# Proteins in conditioned medium from wild-type mouse primary neuron cultures (rows 1–234 of 468)

Medium conditioned by cultured wild-type mouse primary neurons was collected and its proteins identified by label-free mass spectrometry after gel separation and in-gel digestion. The study asks which soluble factors released by neurons promote the maturation of oligodendrocyte precursor cells. In that work the neuronal enzyme GDE2 (glycerophosphodiester phosphodiesterase 2) supports canonical Wnt signaling in neurons, and its loss reduces factors such as phosphacan in the medium. Phosphacan is the secreted form of the proteoglycan Ptprz1.

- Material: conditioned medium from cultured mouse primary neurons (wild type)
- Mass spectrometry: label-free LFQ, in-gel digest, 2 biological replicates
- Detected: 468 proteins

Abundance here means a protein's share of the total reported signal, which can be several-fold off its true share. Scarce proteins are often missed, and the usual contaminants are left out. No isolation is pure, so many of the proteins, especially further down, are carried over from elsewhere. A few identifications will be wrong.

Actb (Actin, cytoplasmic 1): 4.4%, annotated in: cytoplasm and cytoskeleton; Eef1a1/Eef1a2 (Elongation factor 1-alpha 1): 1.9%, annotated in: cytoplasm and nucleus; H4c1 (Histone H4): 1.6%, annotated in: nucleus and chromosome; Clstn1 (Calsyntenin-1): 1.5%, annotated in: postsynaptic cell membrane and endoplasmic reticulum; Cntn2 (Contactin-2): 0.98%, annotated in: cell membrane; Uba52/Rps27a/Ubb/… (Ubiquitin-ribosomal protein eL40 fusion protein): 0.77%, annotated in: cytoplasm and nucleus; Fn1 (Fibronectin): 0.76%, annotated in: secreted and extracellular space; Nell2 (Protein kinase C-binding protein NELL2): 0.69%, annotated in: secreted; Calm3/Calm2/Calm1/… (Calmodulin-3): 0.62%, annotated in: cytoplasm and cytoskeleton; Chl1 (Neural cell adhesion molecule L1-like protein): 0.61%, annotated in: cell membrane and secreted; Hist1h2bp/H2bc12/H2bc4/… (Histone H2B type 1-P): 0.61%, annotated in: nucleus and chromosome; Tnc (Tenascin): 0.52%, annotated in: secreted and extracellular space; App (Amyloid-beta precursor protein): 0.5%, annotated in: cell membrane and membrane; Ywhae (14-3-3 protein epsilon): 0.5%, annotated in: nucleus and cytoplasm; Cst3 (Cystatin-C): 0.5%, annotated in: secreted; Ywhaz (14-3-3 protein zeta/delta): 0.49%, annotated in: cytoplasm and melanosome; Ncan (Neurocan core protein): 0.46%, annotated in: secreted; H3-3a/H3c2/H3c1/… (Histone H3.3): 0.42%, annotated in: nucleus and chromosome; H1-4 (Histone H1.4): 0.4%, annotated in: nucleus and chromosome; Prdx2 (Peroxiredoxin-2): 0.4%, annotated in: cytoplasm; Tuba1a/Tuba1c/Tuba1b/… (Tubulin alpha-1A chain): 0.4%, annotated in: cytoplasm and cytoskeleton; Hsp90aa1 (Heat shock protein HSP 90-alpha): 0.4%, annotated in: nucleus and cytoplasm.
Cfl1 (Cofilin-1): 0.38%, annotated in: nucleus and cytoplasm; Ckb (Creatine kinase B-type): 0.37%, annotated in: cytoplasm and cytosol; Ptprz1 (Receptor-type tyrosine-protein phosphatase zeta): 0.36%, annotated in: cell membrane and secreted; Hspa8 (Heat shock cognate 71 kDa protein): 0.31%, annotated in: cytoplasm and melanosome; Nme2/Nme1 (Nucleoside diphosphate kinase B): 0.3%, annotated in: cytoplasm and cell projection; Sparcl1 (SPARC-like protein 1): 0.29%, annotated in: secreted and extracellular space; Stmn1 (Stathmin): 0.28%, annotated in: cytoplasm and cytoskeleton; Fabp7 (Fatty acid-binding protein, brain): 0.26%, annotated in: cytoplasm; Clstn2 (Calsyntenin-2): 0.26%, annotated in: postsynaptic cell membrane and endoplasmic reticulum; Hist1h2ap/Hist1h2ao/Hist1h2an/… (Histone H2A type 1-P): 0.25%, annotated in: nucleus and chromosome; Set (Protein SET): 0.24%, annotated in: cytoplasm and cytosol; Uchl1 (Ubiquitin carboxyl-terminal hydrolase isozyme L1): 0.23%, annotated in: cytoplasm and endoplasmic reticulum; Cdh2 (Cadherin-2): 0.21%, annotated in: cell membrane and sarcolemma; Tubb2b (Tubulin beta-2B chain): 0.21%, annotated in: cytoplasm and cytoskeleton; Hsp90ab1 (Heat shock protein HSP 90-beta): 0.21%, annotated in: cytoplasm and melanosome; Lmnb1 (Lamin-B1): 0.2%, annotated in: nucleus; Gatad2b (Transcriptional repressor p66-beta): 0.2%, annotated in: nucleus and chromosome; Ppia (Peptidyl-prolyl cis-trans isomerase A): 0.19%, annotated in: cytoplasm and secreted; Vcp (Transitional endoplasmic reticulum ATPase): 0.18%, annotated in: cytoplasm and cytosol; Idh1 (Isocitrate dehydrogenase [NADP] cytoplasmic): 0.18%, annotated in: cytoplasm and cytosol; Ywhag (14-3-3 protein gamma): 0.16%, annotated in: cytoplasm and cytosol; Pebp1 (Phosphatidylethanolamine-binding protein 1): 0.16%, annotated in: cytoplasm.
Ncam1 (Neural cell adhesion molecule 1): 0.15%, annotated in: cell membrane; Hnrnpa2b1 (Heterogeneous nuclear ribonucleoproteins A2/B1): 0.14%, annotated in: nucleus and nucleoplasm; Gapdh (Glyceraldehyde-3-phosphate dehydrogenase): 0.14%, annotated in: cytoplasm and cytosol; Aldoa (Fructose-bisphosphate aldolase A): 0.14%, annotated in: cytoplasm and myofibril; Nrcam (Neuronal cell adhesion molecule): 0.13%, annotated in: cell membrane and cell projection; Taldo1 (Transaldolase): 0.13%, annotated in: nucleus and cytoplasm; Ldha (L-lactate dehydrogenase A chain): 0.13%, annotated in: cytoplasm; Apoe (Apolipoprotein E): 0.13%, annotated in: secreted and extracellular space; Timp2 (Metalloproteinase inhibitor 2): 0.12%, annotated in: secreted; Fabp5 (Fatty acid-binding protein 5): 0.12%, annotated in: cytoplasm and nucleus; Pgk1 (Phosphoglycerate kinase 1): 0.12%, annotated in: cytoplasm and cytosol; Eno1 (Alpha-enolase): 0.12%, annotated in: cytoplasm and cell membrane; Sod1 (Superoxide dismutase [Cu-Zn]): 0.11%, annotated in: cytoplasm and nucleus; Sptan1 (Spectrin alpha chain, non-erythrocytic 1): 0.11%, annotated in: cytoplasm and cytoskeleton; Mdh1 (Malate dehydrogenase, cytoplasmic): 0.11%, annotated in: cytoplasm and cytosol; Hnrnpab (Heterogeneous nuclear ribonucleoprotein A/B): 0.11%, annotated in: nucleus and cytoplasm; Fstl1 (Follistatin-related protein 1): 0.11%, annotated in: secreted; Cntn1 (Contactin-1): 0.11%, annotated in: cell membrane; Psma6 (Proteasome subunit alpha type-6): 0.11%, annotated in: cytoplasm and nucleus; Clstn3 (Calsyntenin-3): 0.11%, annotated in: postsynaptic cell membrane and endoplasmic reticulum; Sez6 (Seizure protein 6): 0.1%, annotated in: cell membrane and cell projection; Map1b (Microtubule-associated protein 1B): 0.1%, annotated in: cytoplasm and cytoskeleton.
C3 (Complement C3): 0.1%, annotated in: secreted and cell surface; Ldhb (L-lactate dehydrogenase B chain): 0.099%, annotated in: cytoplasm and mitochondrion; Psmb5 (Proteasome subunit beta type-5): 0.093%, annotated in: cytoplasm and nucleus; Sparc (SPARC): 0.092%, annotated in: secreted and extracellular space; Cotl1 (Coactosin-like protein): 0.091%, annotated in: cytoplasm and cytoskeleton; Ilf2 (Interleukin enhancer-binding factor 2): 0.088%, annotated in: nucleus and nucleolus; Rack1 (Small ribosomal subunit protein RACK1): 0.087%, annotated in: cell membrane and cytoplasm; Dbi (Acyl-CoA-binding protein): 0.085%, annotated in: endoplasmic reticulum and Golgi; Dcc (Netrin receptor DCC): 0.083%, annotated in: membrane; Eef2 (Elongation factor 2): 0.08%, annotated in: cytoplasm and nucleus; Cand1 (Cullin-associated NEDD8-dissociated protein 1): 0.08%, annotated in: cytoplasm and nucleus; Ncl (Nucleolin): 0.079%, annotated in: nucleus and nucleolus; Pfn1 (Profilin-1): 0.078%, annotated in: cytoplasm and cytoskeleton; Prmt1 (Protein arginine N-methyltransferase 1): 0.077%, annotated in: nucleus and nucleoplasm; Cat (Catalase): 0.077%, annotated in: peroxisome; Serpini1 (Neuroserpin): 0.075%, annotated in: secreted and cytoplasmic vesicle; Igfbpl1 (Insulin-like growth factor-binding protein-like 1): 0.075%, annotated in: secreted; Pgam1 (Phosphoglycerate mutase 1): 0.073%; Ywhaq (14-3-3 protein theta): 0.073%, annotated in: cytoplasm; Arhgdia (Rho GDP-dissociation inhibitor 1): 0.072%, annotated in: cytoplasm; Aplp1 (Amyloid beta precursor like protein 1): 0.072%, annotated in: cell membrane and cytoplasm; Hnrnpa1 (Heterogeneous nuclear ribonucleoprotein A1): 0.071%, annotated in: nucleus and cytoplasm.
Eif4a1 (Eukaryotic initiation factor 4A-I): 0.071%, annotated in: cytoplasm and perinuclear region; Erh (Enhancer of rudimentary homolog): 0.071%, annotated in: nucleus; Dpysl2 (Dihydropyrimidinase-related protein 2): 0.07%, annotated in: cytoplasm and cytosol; Hspa4 (Heat shock 70 kDa protein 4): 0.07%, annotated in: cytoplasm; Fdps (Farnesyl pyrophosphate synthase): 0.069%, annotated in: cytoplasm; Uba1 (Ubiquitin-like modifier-activating enzyme 1): 0.068%, annotated in: cytoplasm and mitochondrion; Rplp2 (Large ribosomal subunit protein P2): 0.068%; Gdi2 (Rab GDP dissociation inhibitor beta): 0.066%, annotated in: cytoplasm and membrane; Rbmxl1/Rbmx (RNA binding motif protein, X-linked-like-1): 0.065%, annotated in: nucleus; Ctsl (Procathepsin L): 0.065%, annotated in: lysosome and apical cell membrane; Clu (Clusterin): 0.064%, annotated in: secreted and nucleus; Psma5 (Proteasome subunit alpha type-5): 0.064%, annotated in: cytoplasm and nucleus; Eef1g (Elongation factor 1-gamma): 0.063%; Myl6 (Myosin light polypeptide 6): 0.062%; Hnrnpd (Heterogeneous nuclear ribonucleoprotein D0): 0.061%, annotated in: nucleus and cytoplasm; Agrn (Agrin): 0.06%, annotated in: synapse and cell membrane; Ganab (Neutral alpha-glucosidase AB): 0.06%, annotated in: endoplasmic reticulum and Golgi; Psma7/Psma8 (Proteasome subunit alpha type-7): 0.06%, annotated in: cytoplasm and nucleus; Cltc (Clathrin heavy chain 1): 0.058%, annotated in: cytoplasmic vesicle membrane and membrane; Ctsb (Cathepsin B): 0.057%, annotated in: lysosome and melanosome; Aldoc (Fructose-bisphosphate aldolase C): 0.057%; Tpm3 (Tropomyosin 3, gamma): 0.056%.
Map1lc3b (Microtubule-associated protein 1 light chain 3 beta): 0.056%, annotated in: cytoplasmic vesicle and autophagosome membrane; C1qtnf4 (Complement C1q tumor necrosis factor-related protein 4): 0.054%, annotated in: secreted; Ppib (Peptidyl-prolyl cis-trans isomerase B): 0.053%, annotated in: endoplasmic reticulum and melanosome; Hsp90b1 (Endoplasmin): 0.052%, annotated in: endoplasmic reticulum and sarcoplasmic reticulum lumen; Cbx3 (Chromobox protein homolog 3): 0.052%, annotated in: nucleus; Jup (Junction plakoglobin): 0.051%, annotated in: cell junction and adherens junction; Mapre1 (Microtubule-associated protein RP/EB family member 1): 0.05%, annotated in: cytoplasm and cytoskeleton; Vim (Vimentin): 0.049%, annotated in: cytoplasm and cytoskeleton; Sf3b3 (Splicing factor 3B subunit 3): 0.049%, annotated in: nucleus; C4b (Complement C4-B): 0.048%, annotated in: secreted and cell surface; Arf1/Arf3/Arf2/… (ADP-ribosylation factor 1): 0.046%, annotated in: Golgi and synapse; Prdx1 (Peroxiredoxin-1): 0.046%, annotated in: cytoplasm; Got1 (Aspartate aminotransferase, cytoplasmic): 0.046%, annotated in: cytoplasm; Ftl1 (Ferritin light chain 1): 0.046%, annotated in: cytoplasm and cytoplasmic vesicle; Hmgb1 (High mobility group protein B1): 0.045%, annotated in: nucleus and cytoplasm; Dag1 (Dystroglycan 1): 0.045%, annotated in: secreted and extracellular space; Anxa2 (Annexin A2): 0.045%, annotated in: secreted and extracellular space; Tnr (Tenascin-R): 0.045%, annotated in: secreted and extracellular space; Nudc (Nuclear migration protein nudC): 0.045%, annotated in: cytoplasm and cytoskeleton; Sema3c (Semaphorin-3C): 0.045%, annotated in: secreted; Rtn1 (Reticulon-1): 0.044%, annotated in: endoplasmic reticulum and Golgi; Reln (Reelin): 0.043%, annotated in: secreted and extracellular space.
Psma3 (Proteasome subunit alpha type-3): 0.043%, annotated in: cytoplasm and nucleus; Rpsa (Small ribosomal subunit protein uS2): 0.042%, annotated in: cell membrane and cytoplasm; Gpc2 (Glypican-2): 0.041%, annotated in: cell membrane and secreted; Tubb5 (Tubulin beta-5 chain): 0.041%, annotated in: cytoplasm and cytoskeleton; Rps15a (Small ribosomal subunit protein uS8): 0.041%, annotated in: cytoplasm and nucleus; Gnb1/Gnb2/Gnb4 (Guanine nucleotide-binding protein G(I)/G(S)/G(T) subunit beta-1): 0.041%; Psmb1 (Proteasome subunit beta type-1): 0.04%, annotated in: cytoplasm and nucleus; Psma1 (Proteasome subunit alpha type-1): 0.04%, annotated in: cytoplasm and nucleus; Vcl (Vinculin): 0.04%, annotated in: cell membrane and cell junction; Cpe (Carboxypeptidase E): 0.04%, annotated in: cytoplasmic vesicle and secretory vesicle; Chga (Chromogranin-A): 0.039%, annotated in: cytoplasmic vesicle and secretory vesicle; Dsp (Desmoplakin): 0.039%, annotated in: cell junction and desmosome; Rps3 (Small ribosomal subunit protein uS3): 0.039%, annotated in: cytoplasm and nucleus; Psma4 (Proteasome subunit alpha type-4): 0.039%, annotated in: cytoplasm and nucleus; Ywhab (14-3-3 protein beta/alpha): 0.038%, annotated in: cytoplasm and melanosome; Atp6ap2 (Renin receptor): 0.038%, annotated in: endoplasmic reticulum and lysosome; Scg3 (Secretogranin-3): 0.038%, annotated in: cytoplasmic vesicle and secretory vesicle; Capza2 (F-actin-capping protein subunit alpha-2): 0.038%; Naca (Nascent polypeptide-associated complex subunit alpha): 0.037%, annotated in: cytoplasm and nucleus; Ywhah (14-3-3 protein eta): 0.037%, annotated in: cytoplasm; Atp6ap1 (V-type proton ATPase subunit S1): 0.035%, annotated in: endoplasmic reticulum and cytoplasmic vesicle; Ddb1 (DNA damage-binding protein 1): 0.034%, annotated in: cytoplasm and nucleus.
Actr2 (Actin-related protein 2): 0.034%, annotated in: cytoplasm and cytoskeleton; Psat1 (Phosphoserine aminotransferase): 0.033%; Calu (Calumenin): 0.033%, annotated in: endoplasmic reticulum and Golgi; Bub3 (Mitotic checkpoint protein BUB3): 0.032%, annotated in: nucleus and chromosome; H1-5 (Histone H1.5): 0.032%, annotated in: nucleus and chromosome; Arpc4 (Actin-related protein 2/3 complex subunit 4): 0.032%, annotated in: cytoplasm and cytoskeleton; Hnrnph1/Hnrnph2 (Heterogeneous nuclear ribonucleoprotein H): 0.032%, annotated in: nucleus and nucleoplasm; Hnrnpk (Heterogeneous nuclear ribonucleoprotein K): 0.032%, annotated in: cytoplasm and nucleus; Pabpc1 (Polyadenylate-binding protein 1): 0.032%, annotated in: cytoplasm and stress granule; Npepps (Puromycin-sensitive aminopeptidase): 0.031%, annotated in: cytoplasm and cytosol; Ran (GTP-binding nuclear protein Ran): 0.03%, annotated in: nucleus and cytoplasm; Fstl5 (Follistatin-related protein 5): 0.03%, annotated in: secreted; Npm1 (Nucleophosmin): 0.029%, annotated in: nucleus and nucleolus; Serpinh1 (Serpin H1): 0.029%, annotated in: endoplasmic reticulum; Rps18 (Small ribosomal subunit protein uS13): 0.029%, annotated in: cytoplasm; Cant1 (Soluble calcium-activated nucleotidase 1): 0.029%, annotated in: endoplasmic reticulum and Golgi; Sfrp1 (Secreted frizzled-related protein 1): 0.029%, annotated in: secreted; Actn4/Actn1 (Alpha-actinin-4): 0.028%, annotated in: nucleus and cytoplasm; Hnrnpa3 (Heterogeneous nuclear ribonucleoprotein A3): 0.028%, annotated in: nucleus; Sub1 (Activated RNA polymerase II transcriptional coactivator p15): 0.028%, annotated in: nucleus; Arpc2 (Actin-related protein 2/3 complex subunit 2): 0.028%, annotated in: cytoplasm and cytoskeleton; Hmgb3 (High mobility group protein B3): 0.028%, annotated in: nucleus and chromosome.
Ube2n (Ubiquitin-conjugating enzyme E2 N): 0.028%, annotated in: nucleus and cytoplasm; Nrxn1 (Neurexin-1): 0.028%, annotated in: presynaptic cell membrane; Adprh (ADP-ribosylhydrolase ARH1): 0.027%; Dcps (m7GpppX diphosphatase): 0.027%, annotated in: cytoplasm and nucleus; Rpl22 (Large ribosomal subunit protein eL22): 0.027%, annotated in: cytoplasm; Tubb3 (Tubulin beta-3 chain): 0.026%, annotated in: cytoplasm and cytoskeleton; Dbn1 (Drebrin): 0.026%, annotated in: cytoplasm and cell projection; Sdcbp (Syntenin-1): 0.026%, annotated in: cell junction and focal adhesion; Acat2 (Acetyl-CoA acetyltransferase, cytosolic): 0.026%, annotated in: cytoplasm and cytosol; Pcsk1n (ProSAAS): 0.025%, annotated in: secreted and Golgi; Lsm8 (U6 snRNA-associated Sm-like protein LSm8): 0.025%, annotated in: nucleus; Rps21 (Small ribosomal subunit protein eS21): 0.025%, annotated in: cytoplasm and cytosol; Ube2v2/Ube2v1 (Ubiquitin-conjugating enzyme E2 variant 2): 0.025%; Mdh2 (Malate dehydrogenase, mitochondrial): 0.025%, annotated in: mitochondrion; Tpt1 (Translationally-controlled tumor protein): 0.024%, annotated in: cytoplasm; Ptprf (Receptor-type tyrosine-protein phosphatase F): 0.024%, annotated in: membrane; Myl12b (Myosin regulatory light chain 12B): 0.024%; Got2 (Aspartate aminotransferase, mitochondrial): 0.024%, annotated in: mitochondrion and cell membrane; Tmpo (Lamina-associated polypeptide 2, isoforms beta/delta/epsilon/gamma): 0.023%, annotated in: nucleus and chromosome; Inhba (Inhibin beta A chain): 0.023%, annotated in: secreted; Nsfl1c (NSFL1 cofactor p47): 0.023%, annotated in: nucleus and Golgi; Psmb2 (Proteasome subunit beta type-2): 0.023%, annotated in: cytoplasm and nucleus.
Prdx4 (Peroxiredoxin-4): 0.023%, annotated in: cytoplasm and endoplasmic reticulum; Tmem132a (Transmembrane protein 132A): 0.022%, annotated in: Golgi and endoplasmic reticulum; Grb2 (Growth factor receptor-bound protein 2): 0.022%, annotated in: nucleus and cytoplasm; Ipo5 (Importin-5): 0.022%, annotated in: cytoplasm and nucleus; Xpo1 (Exportin-1): 0.022%, annotated in: cytoplasm and nucleus; Nrxn2 (Neurexin-2): 0.022%, annotated in: presynaptic cell membrane; Aplp2 (Amyloid beta precursor like protein 2): 0.022%, annotated in: cell membrane and nucleus; Dclk1 (Serine/threonine-protein kinase DCLK1): 0.022%; Nudt21 (Cleavage and polyadenylation specificity factor subunit 5): 0.021%, annotated in: nucleus and cytoplasm; Rps13 (Small ribosomal subunit protein uS15): 0.021%, annotated in: cytoplasm and nucleus; Stmn2 (Stathmin-2): 0.021%, annotated in: cytoplasm and perinuclear region; Snrpa (U1 small nuclear ribonucleoprotein A): 0.02%, annotated in: nucleus; Igfbp2 (Insulin-like growth factor-binding protein 2): 0.02%, annotated in: secreted; Spock1 (Testican-1): 0.02%, annotated in: secreted and extracellular space; Lsm3 (U6 snRNA-associated Sm-like protein LSm3): 0.02%, annotated in: nucleus; Sema7a (Semaphorin-7A): 0.02%, annotated in: cell membrane; Neo1 (Neogenin): 0.019%, annotated in: cell membrane; Sez6l (Seizure 6-like protein): 0.019%, annotated in: cell membrane and endoplasmic reticulum; Txnl1 (Thioredoxin-like protein 1): 0.019%, annotated in: cytoplasm and nucleus; Rac1/Rac2 (Ras-related C3 botulinum toxin substrate 1): 0.019%, annotated in: cell membrane and melanosome; Sephs1 (Selenide, water dikinase 1): 0.019%, annotated in: cell membrane and nucleus; Spon1 (Spondin-1): 0.019%, annotated in: secreted and extracellular space.
Mgat5 (Alpha-1,6-mannosylglycoprotein 6-beta-N-acetylglucosaminyltransferase A): 0.019%, annotated in: Golgi and perikaryon; Hmgb2 (High mobility group protein B2): 0.019%, annotated in: nucleus and chromosome; Rps4x (Small ribosomal subunit protein eS4): 0.019%, annotated in: cytoplasm and nucleus; Nudt3 (Diphosphoinositol polyphosphate phosphohydrolase 1): 0.018%, annotated in: cytoplasm and nucleus; Capzb (F-actin-capping protein subunit beta): 0.018%, annotated in: cytoplasm and cytoskeleton; Ggh (Gamma-glutamyl hydrolase): 0.018%, annotated in: secreted and extracellular space; Caprin1 (Caprin-1): 0.018%, annotated in: cytoplasm and cytoplasmic ribonucleoprotein granule; Sh3bgrl (Adapter Sh3bgrl): 0.018%, annotated in: cytoplasm and cytosol; Dsg4 (Desmoglein-4): 0.018%, annotated in: cell membrane and cell junction; Akr1a1 (Aldo-keto reductase family 1 member A1): 0.018%, annotated in: cytoplasm and cytosol; Pafah1b1 (Platelet-activating factor acetylhydrolase IB subunit beta): 0.018%, annotated in: cytoplasm and cytoskeleton; Psmb6 (Proteasome subunit beta type-6): 0.017%, annotated in: cytoplasm and nucleus; Elavl2 (ELAV-like protein 2): 0.016%; Psma2 (Proteasome subunit alpha type-2): 0.016%, annotated in: cytoplasm and nucleus.

Many of the leading proteins are secreted or shed from the cell surface, including extracellular matrix components (fibronectin, tenascin, neurocan, SPARC-like 1), the Ptprz1 proteoglycan, and neural adhesion or cleaved membrane proteins such as calsyntenin-1, contactin-2, CHL1 and APP. Histones, actin, 14-3-3 proteins and chaperones are also prominent, most likely released from cells that lysed or died in culture rather than secreted. Brain fatty acid-binding protein points to some glial or radial glia-like cells in the cultures.